== VCP – Transitional endoplasmic reticulum ATPase in Equus caballus [A0A3Q2HWP9] ==

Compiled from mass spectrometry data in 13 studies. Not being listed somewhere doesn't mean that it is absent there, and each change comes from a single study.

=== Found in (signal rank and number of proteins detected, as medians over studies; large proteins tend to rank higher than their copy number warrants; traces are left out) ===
- myofibroblasts | rank 18 of 3200 (1 study)
- right ventricle | rank 160 of 4600 (1 study)
- dental pulp | rank 85 of 880 (1 study)
- common digital extensor tendon | rank 190 of 3800 (1 study)
- superficial digital flexor tendon | rank 200 of 4600 (1 study)
- right atrium | rank 200 of 3900 (2 studies, 140 to 260)
- endometrium | rank 150 of 2000 (1 study)
- deep digital flexor tendon | rank 210 of 3900 (1 study)
- yolk sac fluid | rank 91 of 660 (1 study)
- left ventricle | rank 220 of 3600 (2 studies, 170 to 270)
- uterine fluid | rank 71 of 360 (1 study)
- left atrium | rank 230 of 3100 (3 studies, 180 to 330)
- seminal plasma | rank 110 of 550 (1 study)
- articular cartilage | rank 300 of 3000 (1 study)
- sperm | rank 78 of 190 (2 studies, 64 to 93)
- synovial fluid | rank 160 of 670 (1 study)

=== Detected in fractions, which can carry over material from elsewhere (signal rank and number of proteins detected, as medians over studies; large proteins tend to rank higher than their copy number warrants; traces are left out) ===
- co-culture, culture medium | rank 49 of 600 (1 study)
- myofibroblasts, culture medium | rank 80 of 610 (1 study)
- endometrial mesenchymal stem cells, culture medium | rank 64 of 230 (1 study)